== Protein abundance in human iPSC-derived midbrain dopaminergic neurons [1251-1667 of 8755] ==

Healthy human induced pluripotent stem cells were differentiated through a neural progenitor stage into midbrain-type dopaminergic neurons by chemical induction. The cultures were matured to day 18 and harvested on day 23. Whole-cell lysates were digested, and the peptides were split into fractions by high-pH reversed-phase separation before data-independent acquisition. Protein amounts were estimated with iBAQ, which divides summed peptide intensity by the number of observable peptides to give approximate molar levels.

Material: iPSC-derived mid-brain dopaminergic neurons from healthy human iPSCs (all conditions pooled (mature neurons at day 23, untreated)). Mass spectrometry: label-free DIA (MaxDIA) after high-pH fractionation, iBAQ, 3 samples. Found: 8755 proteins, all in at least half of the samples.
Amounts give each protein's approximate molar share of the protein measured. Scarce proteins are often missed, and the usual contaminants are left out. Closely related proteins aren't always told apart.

rank	gene	description	abundance (ppm)
1251	PIP4K2B	Phosphatidylinositol 5-phosphate 4-kinase type-2 beta	120
1252	TERF2IP	Telomeric repeat-binding factor 2-interacting protein 1	120
1253	HM13	Signal peptide peptidase	120
1254	SF3B1	Splicing factor 3B subunit 1	120
1255	FSD1	Fibronectin type III and SPRY domain-containing protein 1	120
1256	EIF3G	Eukaryotic translation initiation factor 3 subunit G	120
1257	LRRC20	Leucine-rich repeat-containing protein 20	120
1258	CTPS2	CTP synthase 2	120
1259	EIF3B	Eukaryotic translation initiation factor 3 subunit B	120
1260	HGS	Hepatocyte growth factor-regulated tyrosine kinase substrate	120
1261	FAM98B	Protein FAM98B	120
1262	ABI2	Abl interactor 2	120
1263	CCDC90B	Coiled-coil domain-containing protein 90B, mitochondrial	120
1264	POLR2L	DNA-directed RNA polymerases I, II, and III subunit RPABC5	120
1265	PPM1F	Protein phosphatase 1F	120
1266	YTHDF2	YTH domain-containing family protein 2	120
1267	ACSL4	Long-chain-fatty-acid--CoA ligase 4	120
1268	ZMPSTE24	CAAX prenyl protease 1 homolog	110
1269	DCAF16	DDB1- and CUL4-associated factor 16	110
1270	NFKB2	Nuclear factor NF-kappa-B p100 subunit	110
1271	NFYC	Nuclear transcription factor Y subunit gamma	110
1272	FYTTD1	UAP56-interacting factor	110
1273	VANGL2	Vang-like protein 2	110
1274	MRTO4	mRNA turnover protein 4 homolog	110
1275	G3BP1	Ras GTPase-activating protein-binding protein 1	110
1276	SNAP29	Synaptosomal-associated protein 29	110
1277	ANXA6	Annexin A6	110
1278	ALDH18A1	Delta-1-pyrroline-5-carboxylate synthase	110
1279	ALDH5A1	Succinate-semialdehyde dehydrogenase, mitochondrial	110
1280	CLIP2	CAP-Gly domain-containing linker protein 2	110
1281	KARS1	Lysine--tRNA ligase	110
1282	CCDC6	Coiled-coil domain-containing protein 6	110
1283	PABPC4	Polyadenylate-binding protein 4	110
1284	PMPCB	Mitochondrial-processing peptidase subunit beta	110
1285	TRMT10C	tRNA methyltransferase 10 homolog C	110
1286	VPS45	Vacuolar protein sorting-associated protein 45	110
1287	NAE1	NEDD8-activating enzyme E1 regulatory subunit	110
1288	PPIH	Peptidyl-prolyl cis-trans isomerase H	110
1289	UBA6	Ubiquitin-like modifier-activating enzyme 6	110
1290	CORO7	Coronin-7	110
1291	SEC31A	Protein transport protein Sec31A	110
1292	BAX	Apoptosis regulator BAX	110
1293	GTPBP4	GTP-binding protein 4	110
1294	ACTR10	Actin-related protein 10	110
1295	TXNRD1	Thioredoxin reductase 1, cytoplasmic	110
1296	MT-ATP8	ATP synthase F(0) complex subunit 8	110
1297	FIS1	Mitochondrial fission 1 protein	110
1298	ADAM10	Disintegrin and metalloproteinase domain-containing protein 10	110
1299	CHMP1B	Charged multivesicular body protein 1b	110
1300	TBCC	Tubulin-specific chaperone C	110
1301	CADPS	Calcium-dependent secretion activator 1	110
1302	PTGR1	Prostaglandin reductase 1	110
1303	GTPBP1	GTP-binding protein 1	110
1304	CEND1	Cell cycle exit and neuronal differentiation protein 1	110
1305	MRPL13	Large ribosomal subunit protein uL13m	110
1306	LIMCH1	LIM and calponin homology domains-containing protein 1	110
1307	DNAJC8	DnaJ homolog subfamily C member 8	110
1308	TXNDC5	Thioredoxin domain-containing protein 5	110
1309	ENO3	Beta-enolase	110
1310	CELF1	CUGBP Elav-like family member 1	110
1311	ARPC1A	Actin-related protein 2/3 complex subunit 1A	110
1312	PDXDC1	Pyridoxal-dependent decarboxylase domain-containing protein 1	110
1313	MGST3	Glutathione S-transferase 3, mitochondrial	110
1314	OSGEP	tRNA N6-adenosine threonylcarbamoyltransferase	110
1315	MTCL3	Microtubule cross-linking factor 3	110
1316	NUP62	Nuclear pore glycoprotein p62	110
1317	GSTK1	Glutathione S-transferase kappa 1	110
1318	SEC13	Protein SEC13 homolog	110
1319	PRCP	Lysosomal Pro-X carboxypeptidase	110
1320	PGM1	Phosphoglucomutase-1	110
1321	ARMCX3	Armadillo repeat-containing X-linked protein 3	110
1322	KPNA6	Importin subunit alpha-7	110
1323	VASH2	Tubulinyl-Tyr carboxypeptidase 2	110
1324	MTHFD1	C-1-tetrahydrofolate synthase, cytoplasmic	110
1325	MPC1	Mitochondrial pyruvate carrier 1	110
1326	CAPN1	Calpain-1 catalytic subunit	110
1327	EMD	Emerin	110
1328	MRPL39	Large ribosomal subunit protein mL39	110
1329	VARS1	Valine--tRNA ligase	110
1330	HEXA	Beta-hexosaminidase subunit alpha	110
1331	BMERB1	bMERB domain-containing protein 1	110
1332	OPA1	Dynamin-like GTPase OPA1, mitochondrial	110
1333	RMND1	Required for meiotic nuclear division protein 1 homolog	110
1334	ARL8A	ADP-ribosylation factor-like protein 8A	110
1335	DDX19A	ATP-dependent RNA helicase DDX19A	110
1336	MTMR1	Phosphatidylinositol-3-phosphate phosphatase MTMR1	110
1337	OGA	Protein O-GlcNAcase	110
1338	POU3F2	POU domain, class 3, transcription factor 2	110
1339	HEBP2	Heme-binding protein 2	110
1340	EIF2S2	Eukaryotic translation initiation factor 2 subunit 2	110
1341	RBM3	RNA-binding protein 3	110
1342	YIPF5	Protein YIPF5	110
1343	AP3S1	AP-3 complex subunit sigma-1	110
1344	UBAC2	Ubiquitin-associated domain-containing protein 2	110
1345	IPO9	Importin-9	110
1346	SEPTIN9	Septin-9	110
1347	ARMC1	Armadillo repeat-containing protein 1	110
1348	VKORC1L1	Vitamin K epoxide reductase complex subunit 1-like protein 1	110
1349	HMOX2	Heme oxygenase 2	110
1350	PSME2	Proteasome activator complex subunit 2	110
1351	SMARCA4	SWI/SNF-related matrix-associated actin-dependent regulator of chromatin subfamily A member 4	110
1352	SEC61A2	Protein transport protein Sec61 subunit alpha isoform 2	110
1353	CDH2	Cadherin-2	110
1354	ARG2	Arginase-2, mitochondrial	110
1355	XPNPEP1	Xaa-Pro aminopeptidase 1	110
1356	MVK	Mevalonate kinase	110
1357	TTC5	Tetratricopeptide repeat protein 5	110
1358	DTYMK	Thymidylate kinase	110
1359	BPNT1	3'(2'),5'-bisphosphate nucleotidase 1	110
1360	EPB41	Protein 4.1	110
1361	PDCD6IP	Programmed cell death 6-interacting protein	110
1362	HEXB	Beta-hexosaminidase subunit beta	110
1363	CELF3	CUGBP Elav-like family member 3	110
1364	SCFD2	Sec1 family domain-containing protein 2	110
1365	PTPN1	Tyrosine-protein phosphatase non-receptor type 1	110
1366	HDAC2	Histone deacetylase 2	110
1367	EIF3A	Eukaryotic translation initiation factor 3 subunit A	110
1368	RUSF1	RUS family member 1	110
1369	GPX1	Glutathione peroxidase 1	110
1370	THEM6	Protein THEM6	110
1371	SNX6	Sorting nexin-6	110
1372	MPDU1	Mannose-P-dolichol utilization defect 1 protein	110
1373	ERO1A	ERO1-like protein alpha	110
1374	YBEY	Endoribonuclease YbeY	110
1375	THYN1	Thymocyte nuclear protein 1	110
1376	BPHL	Serine hydrolase BPHL	110
1377	IGFBP2	Insulin-like growth factor-binding protein 2	110
1378	SF3A2	Splicing factor 3A subunit 2	110
1379	NDUFA6	NADH dehydrogenase [ubiquinone] 1 alpha subcomplex subunit 6	110
1380	ABCE1	ATP-binding cassette sub-family E member 1	110
1381	PRMT5	Protein arginine N-methyltransferase 5	110
1382	CHD1L	Chromodomain-helicase-DNA-binding protein 1-like	100
1383	C2CD3	C2 domain-containing protein 3	100
1384	GPS1	COP9 signalosome complex subunit 1	100
1385	NDUFA13	NADH dehydrogenase [ubiquinone] 1 alpha subcomplex subunit 13	100
1386	WDR82	WD repeat-containing protein 82	100
1387	NUDT16L1	Tudor-interacting repair regulator protein	100
1388	ATP1A1	Sodium/potassium-transporting ATPase subunit alpha-1	100
1389	CPLX2	Complexin-2	100
1390	TRIM2	Tripartite motif-containing protein 2	100
1391	STUB1	E3 ubiquitin-protein ligase CHIP	100
1392	SSR1	Translocon-associated protein subunit alpha	100
1393	TXNL1	Thioredoxin-like protein 1	100
1394	EIF2B1	Translation initiation factor eIF2B subunit alpha	100
1395	PPP1R2/PPP1R2B	Protein phosphatase inhibitor 2	100
1396	PHC3	Polyhomeotic-like protein 3	100
1397	CSK	Tyrosine-protein kinase CSK	100
1398	MIEN1	Migration and invasion enhancer 1	100
1399	CAMK2D	Calcium/calmodulin-dependent protein kinase type II subunit delta	100
1400	GMFB	Glia maturation factor beta	100
1401	ERH	Enhancer of rudimentary homolog	100
1402	PMPCA	Mitochondrial-processing peptidase subunit alpha	100
1403	ALDH4A1	Delta-1-pyrroline-5-carboxylate dehydrogenase, mitochondrial	100
1404	SLC29A2	Equilibrative nucleoside transporter 2	100
1405	CMBL	Carboxymethylenebutenolidase homolog	100
1406	UBE2E2/UBE2E3/UBE2E1	Ubiquitin-conjugating enzyme E2 E2	100
1407	RAB4A	Ras-related protein Rab-4A	100
1408	EPS15L1	Epidermal growth factor receptor substrate 15-like 1	100
1409	TMEM59L	Transmembrane protein 59-like	100
1410	KIF5B	Kinesin-1 heavy chain	100
1411	AHCYL2	Adenosylhomocysteinase 3	100
1412	CLIC4	Chloride intracellular channel protein 4	100
1413	NT5DC2	5'-nucleotidase domain-containing protein 2	100
1414	SKP1	S-phase kinase-associated protein 1	100
1415	CSNK2A1/CSNK2A3	Casein kinase II subunit alpha	100
1416	DDX46	Probable ATP-dependent RNA helicase DDX46	100
1417	XPR1	Solute carrier family 53 member 1	100
1418	CIAPIN1	Anamorsin	100
1419	FXN	Frataxin, mitochondrial	100
1420	TCEA1	Transcription elongation factor A protein 1	100
1421	SMARCA5	SWI/SNF-related matrix-associated actin-dependent regulator of chromatin subfamily A member 5	100
1422	TMOD2	Tropomodulin-2	100
1423	RAB21	Ras-related protein Rab-21	100
1424	MTAP	S-methyl-5'-thioadenosine phosphorylase	100
1425	SAFB	Scaffold attachment factor B1	100
1426	GTF3C3	General transcription factor 3C polypeptide 3	100
1427	DIRAS1	GTP-binding protein Di-Ras1	100
1428	FSD1L	FSD1-like protein	100
1429	TUBA1B	Tubulin alpha-1B chain	100
1430	ABHD10	Palmitoyl-protein thioesterase ABHD10, mitochondrial	100
1431	PICALM	Phosphatidylinositol-binding clathrin assembly protein	100
1432	CCDC124	Coiled-coil domain-containing protein 124	100
1433	RAB10	Ras-related protein Rab-10	100
1434	LGALSL	Galectin-related protein	100
1435	BCAT1	Branched-chain-amino-acid aminotransferase, cytosolic	100
1436	PRRC1	Protein PRRC1	100
1437	DCXR	L-xylulose reductase	100
1438	TBC1D24	TBC1 domain family member 24	100
1439	MAP2K6	Dual specificity mitogen-activated protein kinase kinase 6	100
1440	PFDN4	Prefoldin subunit 4	100
1441	MXRA7	Matrix-remodeling-associated protein 7	100
1442	ILKAP	Integrin-linked kinase-associated serine/threonine phosphatase 2C	100
1443	PLCD1	1-phosphatidylinositol 4,5-bisphosphate phosphodiesterase delta-1	100
1444	NDUFAF4	NADH dehydrogenase [ubiquinone] 1 alpha subcomplex assembly factor 4	100
1445	FLNA	Filamin-A	100
1446	NPR2	Atrial natriuretic peptide receptor 2	100
1447	SH3GLB2	Endophilin-B2	100
1448	RDH11	Retinol dehydrogenase 11	100
1449	ACSL3	Fatty acid CoA ligase Acsl3	100
1450	TMEM126A	Transmembrane protein 126A	100
1451	FAM32A	Protein FAM32A	100
1452	RAE1	mRNA export factor RAE1	100
1453	CFAP298-TCP10L	CFAP298-TCP10L readthrough	100
1454	TMED8	Protein TMED8	100
1455	NDUFA11	NADH dehydrogenase [ubiquinone] 1 alpha subcomplex subunit 11	100
1456	BLOC1S1	Biogenesis of lysosome-related organelles complex 1 subunit 1	100
1457	HSPA12A	Heat shock 70 kDa protein 12A	100
1458	FN3K	Fructosamine-3-kinase	100
1459	AP1S2	AP-1 complex subunit sigma-2	99
1460	DNM1L	Dynamin-1-like protein	99
1461	SNX30	Sorting nexin-30	99
1462	NUP160	Nuclear pore complex protein Nup160	99
1463	PEPD	Xaa-Pro dipeptidase	99
1464	NDUFS4	NADH dehydrogenase [ubiquinone] iron-sulfur protein 4, mitochondrial	99
1465	BZW2	eIF5-mimic protein 1	99
1466	RAB22A	Ras-related protein Rab-22A	99
1467	SFN	14-3-3 protein sigma	99
1468	WDR5	WD repeat-containing protein 5	99
1469	NDRG4	Protein NDRG4	99
1470	DNAJB1	DnaJ homolog subfamily B member 1	99
1471	LSM10	U7 snRNA-associated Sm-like protein LSm10	99
1472	ARFGAP2	ADP-ribosylation factor GTPase-activating protein 2	99
1473	CSDE1	Cold shock domain-containing protein E1	99
1474	TM9SF3	Transmembrane 9 superfamily member 3	99
1475	RIDA	2-iminobutanoate/2-iminopropanoate deaminase	98
1476	IDI1	Isopentenyl-diphosphate Delta-isomerase 1	98
1477	ATP5PF	ATP synthase peripheral stalk subunit F6, mitochondrial	98
1478	OSTF1	Osteoclast-stimulating factor 1	98
1479	NDUFC2/NDUFC2-KCTD14	NADH dehydrogenase [ubiquinone] 1 subunit C2	98
1480	LAMP2	Lysosome-associated membrane glycoprotein 2	98
1481	MAP2K4	Dual specificity mitogen-activated protein kinase kinase 4	98
1482	OAT	Ornithine aminotransferase, mitochondrial	98
1483	GNL1	Guanine nucleotide-binding protein-like 1	98
1484	LETM1	Mitochondrial proton/calcium exchanger protein	98
1485	EIF3C/EIF3CL	Eukaryotic translation initiation factor 3 subunit C	98
1486	NUDCD2	NudC domain-containing protein 2	98
1487	ALDH1B1	Aldehyde dehydrogenase X, mitochondrial	98
1488	SURF6	Surfeit locus protein 6	98
1489	SLC25A12	Electrogenic aspartate/glutamate antiporter SLC25A12, mitochondrial	98
1490	ARL6IP5	PRA1 family protein 3	98
1491	PIGT	GPI-anchor transamidase component PIGT	98
1492	MGST1	Microsomal glutathione S-transferase 1	98
1493	OSBP	Oxysterol-binding protein 1	98
1494	RRP1	Ribosomal RNA processing protein 1 homolog A	98
1495	PRPF31	U4/U6 small nuclear ribonucleoprotein Prp31	97
1496	ARPP19	cAMP-regulated phosphoprotein 19	97
1497	RNF149	E3 ubiquitin-protein ligase RNF149	97
1498	SRRT	Serrate RNA effector molecule homolog	97
1499	SRP68	Signal recognition particle subunit SRP68	97
1500	VPS16	Vacuolar protein sorting-associated protein 16 homolog	97
1501	PLXNA1	Plexin-A1	97
1502	CREB1	Cyclic AMP-responsive element-binding protein 1	97
1503	CISD1	CDGSH iron-sulfur domain-containing protein 1	97
1504	PRKAG1	5'-AMP-activated protein kinase subunit gamma-1	97
1505	SNRPB	Small nuclear ribonucleoprotein-associated proteins B and B'	97
1506	CTBS	Di-N-acetylchitobiase	97
1507	FKBP1B	Peptidyl-prolyl cis-trans isomerase FKBP1B	97
1508	CCAR1	Cell division cycle and apoptosis regulator protein 1	97
1509	SNAP91	Clathrin coat assembly protein AP180	97
1510	CTH	Cystathionine gamma-lyase	96
1511	UBE2R2	Ubiquitin-conjugating enzyme E2 R2	96
1512	AFG3L2	Mitochondrial inner membrane m-AAA protease component AFG3L2	96
1513	ABCB7	Iron-sulfur clusters transporter ABCB7, mitochondrial	96
1514	SRP54	Signal recognition particle subunit SRP54	96
1515	PPP5C	Serine/threonine-protein phosphatase 5	96
1516	GBA1	Lysosomal acid glucosylceramidase	96
1517	KATNAL1	Katanin p60 ATPase-containing subunit A-like 1	96
1518	LRSAM1	E3 ubiquitin-protein ligase LRSAM1	96
1519	EMC6	ER membrane protein complex subunit 6	96
1520	NCALD	Neurocalcin-delta	96
1521	S100A11	Protein S100-A11	96
1522	SYN1	Synapsin-1	96
1523	SESTD1	SEC14 domain and spectrin repeat-containing protein 1	96
1524	COA3	Cytochrome c oxidase assembly factor 3 homolog, mitochondrial	96
1525	NAA15	N-alpha-acetyltransferase 15, NatA auxiliary subunit	95
1526	CZIB	CXXC motif containing zinc binding protein	95
1527	VCPIP1	Deubiquitinating protein VCPIP1	95
1528	SF3A3	Splicing factor 3A subunit 3	95
1529	TUBB6	Tubulin beta-6 chain	95
1530	C1QBP	Complement component 1 Q subcomponent-binding protein, mitochondrial	95
1531	PPM1H	Protein phosphatase 1H	95
1532	PITPNB	Phosphatidylinositol transfer protein beta isoform	95
1533	TIMM44	Mitochondrial import inner membrane translocase subunit TIM44	95
1534	MCRIP1	Mapk-regulated corepressor-interacting protein 1	95
1535	DHX30	ATP-dependent RNA helicase DHX30	95
1536	EXOC8	Exocyst complex component 8	95
1537	TMX4	Thioredoxin-related transmembrane protein 4	95
1538	MARS1	Methionine--tRNA ligase, cytoplasmic	95
1539	TFAM	Transcription factor A, mitochondrial	95
1540	SAT2	Thialysine N-epsilon-acetyltransferase	95
1541	GART	Trifunctional purine biosynthetic protein adenosine-3	95
1542	MVD	Diphosphomevalonate decarboxylase	95
1543	BDH2	Dehydrogenase/reductase SDR family member 6	94
1544	CDC5L	Cell division cycle 5-like protein	94
1545	MTMR2	Phosphatidylinositol-3,5-bisphosphate 3-phosphatase MTMR2	94
1546	COPG1	Coatomer subunit gamma-1	94
1547	TMCO1	Calcium load-activated calcium channel	94
1548	GSTM3	Glutathione S-transferase Mu 3	94
1549	LGALS7	Galectin-7	94
1550	EIF3J	Eukaryotic translation initiation factor 3 subunit J	94
1551	SIRT6	NAD-dependent protein deacylase sirtuin-6	94
1552	CNOT3	CCR4-NOT transcription complex subunit 3	94
1553	GSTZ1	Maleylacetoacetate isomerase	94
1554	PSMG3	Proteasome assembly chaperone 3	94
1555	IARS2	Isoleucine--tRNA ligase, mitochondrial	94
1556	CNBP	CCHC-type zinc finger nucleic acid binding protein	94
1557	EIF3I	Eukaryotic translation initiation factor 3 subunit I	93
1558	NAXD	ATP-dependent (S)-NAD(P)H-hydrate dehydratase	93
1559	TOMM34	Mitochondrial import receptor subunit TOM34	93
1560	CALB1	Calbindin	93
1561	BRK1	Protein BRICK1	93
1562	DDC	Aromatic-L-amino-acid decarboxylase	93
1563	LYPLAL1	Lysophospholipase-like protein 1	93
1564	WDR77	Methylosome protein WDR77	93
1565	DNAJC19	Mitochondrial import inner membrane translocase subunit TIM14	93
1566	SNX27	Sorting nexin-27	93
1567	PPIG	Peptidyl-prolyl cis-trans isomerase G	93
1568	CNTN1	Contactin-1	93
1569	LONP1	Lon protease homolog, mitochondrial	93
1570	CKMT1A	Creatine kinase U-type, mitochondrial	93
1571	BCL7A	B-cell CLL/lymphoma 7 protein family member A	92
1572	SCG2	Secretogranin-2	92
1573	FARSA	Phenylalanine--tRNA ligase alpha subunit	92
1574	ITGB1	Integrin beta-1	92
1575	CHN1	N-chimaerin	92
1576	TMEM35A	Novel acetylcholine receptor chaperone	92
1577	RPA1	Replication protein A 70 kDa DNA-binding subunit	92
1578	TPT1	Translationally-controlled tumor protein	92
1579	DYNLT1	Dynein light chain Tctex-type 1	92
1580	TSNAX	Translin-associated protein X	92
1581	THOC3	THO complex subunit 3	92
1582	CUL5	Cullin-5	92
1583	SDF4	45 kDa calcium-binding protein	92
1584	RBFOX2	RNA binding protein fox-1 homolog 2	92
1585	TP53I11	Tumor protein p53-inducible protein 11	91
1586	IVD	Isovaleryl-CoA dehydrogenase, mitochondrial	91
1587	LCMT1	Leucine carboxyl methyltransferase 1	91
1588	FIBP	Acidic fibroblast growth factor intracellular-binding protein	91
1589	CORO1B	Coronin-1B	91
1590	TSFM	Elongation factor Ts, mitochondrial	91
1591	XRN1	5'-3' exoribonuclease 1	91
1592	BOLA1	BolA-like protein 1	91
1593	RHBDD2	Rhomboid domain-containing protein 2	91
1594	SNRPD1	Small nuclear ribonucleoprotein Sm D1	91
1595	PPA2	Inorganic pyrophosphatase 2, mitochondrial	91
1596	EXOC5	Exocyst complex component 5	91
1597	EIF3H	Eukaryotic translation initiation factor 3 subunit H	91
1598	TFRC	Transferrin receptor protein 1	91
1599	PPP6C	Serine/threonine-protein phosphatase 6 catalytic subunit	91
1600	GPRIN1	G protein-regulated inducer of neurite outgrowth 1	91
1601	PRR36	Proline-rich protein 36	91
1602	HACD2	Very-long-chain (3R)-3-hydroxyacyl-CoA dehydratase 2	91
1603	TUSC3	Dolichyl-diphosphooligosaccharide--protein glycosyltransferase subunit TUSC3	91
1604	NCDN	Neurochondrin	91
1605	POU2F2	POU domain, class 2, transcription factor 2	91
1606	GAA	Lysosomal alpha-glucosidase	91
1607	MAT2A	S-adenosylmethionine synthase isoform type-2	90
1608	TPP2	Tripeptidyl-peptidase 2	90
1609	SSR4	Translocon-associated protein subunit delta	90
1610	PCSK1	Neuroendocrine convertase 1	90
1611	RDX	Radixin	90
1612	AP3B2	AP-3 complex subunit beta-2	90
1613	MRPL38	Large ribosomal subunit protein mL38	90
1614	QARS1	Glutamine--tRNA ligase	90
1615	RPS20	Small ribosomal subunit protein uS10	90
1616	XPO7	Exportin-7	90
1617	RRAGB	Ras-related GTP-binding protein B	89
1618	TFCP2	Alpha-globin transcription factor CP2	89
1619	COX17	Cytochrome c oxidase copper chaperone	89
1620	SRP19	Signal recognition particle 19 kDa protein	89
1621	RPTOR	Regulatory-associated protein of mTOR	89
1622	EML4	Echinoderm microtubule-associated protein-like 4	89
1623	TP53BP1	TP53-binding protein 1	89
1624	DMTN	Dematin	89
1625	MSI2	RNA-binding protein Musashi homolog 2	89
1626	HMGN1	Non-histone chromosomal protein HMG-14	89
1627	BCL2L2/PABPN1	Bcl-2-like protein 2	89
1628	TOMM22	Mitochondrial import receptor subunit TOM22 homolog	89
1629	STRBP	Spermatid perinuclear RNA-binding protein	89
1630	PDHX	Pyruvate dehydrogenase protein X component, mitochondrial	89
1631	USP9X	Ubiquitin carboxyl-terminal hydrolase 9X	89
1632	VPS4A	Vacuolar protein sorting-associated protein 4A	88
1633	PLCG1	1-phosphatidylinositol 4,5-bisphosphate phosphodiesterase gamma-1	88
1634	LPCAT1	Lysophosphatidylcholine acyltransferase 1	88
1635	RPA2	Replication protein A 32 kDa subunit	88
1636	TRAPPC6B	Trafficking protein particle complex subunit 6B	88
1637	AKR1E2	1,5-anhydro-D-fructose reductase	88
1638	PPP2R5E	Serine/threonine-protein phosphatase 2A 56 kDa regulatory subunit epsilon isoform	88
1639	LAMTOR3	Ragulator complex protein LAMTOR3	88
1640	SERPINB6	Serpin B6	88
1641	AIDA	Axin interactor, dorsalization-associated protein	88
1642	PRPH	Peripherin	88
1643	PTP4A3	Protein tyrosine phosphatase type IVA 3	88
1644	COQ6	Ubiquinone biosynthesis monooxygenase COQ6, mitochondrial	88
1645	CDK11B	Cyclin-dependent kinase 11B	88
1646	TSG101	Tumor susceptibility gene 101 protein	88
1647	C19orf12	Protein C19orf12	88
1648	NDUFB5	NADH dehydrogenase [ubiquinone] 1 beta subcomplex subunit 5, mitochondrial	88
1649	CNPY2	Protein canopy homolog 2	88
1650	MTFR1L	Mitochondrial fission regulator 1-like	88
1651	STT3A	Dolichyl-diphosphooligosaccharide--protein glycosyltransferase subunit STT3A	87
1652	APRT	Adenine phosphoribosyltransferase	87
1653	SUPT16H	FACT complex subunit SPT16	87
1654	DHCR24	Delta(24)-sterol reductase	87
1655	FKBP10	Peptidyl-prolyl cis-trans isomerase FKBP10	87
1656	TOLLIP	Toll-interacting protein	87
1657	FEN1	Flap endonuclease 1	87
1658	COPG2	Coatomer subunit gamma-2	87
1659	BCLAF1	Bcl-2-associated transcription factor 1	87
1660	NAA10	N-alpha-acetyltransferase 10	87
1661	G6PD	Glucose-6-phosphate 1-dehydrogenase	87
1662	ARF6	ADP-ribosylation factor 6	87
1663	DCTN4	Dynactin subunit 4	87
1664	PITHD1	PITH domain-containing protein 1	87
1665	ACBD5	Acyl-CoA-binding domain-containing protein 5	87
1666	PPT1	Palmitoyl-protein thioesterase 1	87
1667	ITSN1	Intersectin-1	87